== TIP2-2 Probable aquaporin TIP2-2, Arabidopsis thaliana ==

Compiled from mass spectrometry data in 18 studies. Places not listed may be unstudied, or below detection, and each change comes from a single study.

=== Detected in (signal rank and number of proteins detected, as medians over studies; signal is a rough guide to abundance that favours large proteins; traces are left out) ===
- rosette: #510 of 4600 (2 studies, 450 to 560)
- leaf trichomes: #280 of 940 (1 study)
- root: #810 of 5700 (6 studies, 480 to 3400)
- seedling: #1700 of 5400 (5 studies, 330 to 3800)
- shoot: #2000 of 6000 (3 studies, 1100 to 2000)
- whole plant: #2700 of 4600 (3 studies, 1600 to 3300)

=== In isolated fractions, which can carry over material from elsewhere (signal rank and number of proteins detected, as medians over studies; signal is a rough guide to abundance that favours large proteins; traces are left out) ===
- root, plasma membrane: #480 of 4800 (1 study)

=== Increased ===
- 10 mM KNO3 vs 1 mM KNO3, in Col-0 wild type, in roots of 11-day-old Arabidopsis thaliana seedlings: 4.1× (n=4)
- 10 mM KNO3 vs 1 mM KNO3, in nlp7 mutant, in roots of 11-day-old Arabidopsis thaliana seedlings: 3.1× (n=4)

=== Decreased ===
- pNHP2 line vs wild type, in leaves of 28-day-old Arabidopsis thaliana plants: 1.9× (n=3)
- 150 mM NaCl for 2 days vs untreated, in Col-0, in seedlings of Arabidopsis thaliana Col-0: 2.6× (n=3)
- lon1-1 mutant vs wild type Col-0, in 8-day-old dark-grown seedlings of Arabidopsis thaliana: 2× (n=3)
- nitrogen starvation vs control with nitrogen, in atg8 nine-gene mutant, in Arabidopsis thaliana plants: 2.3× (n=4)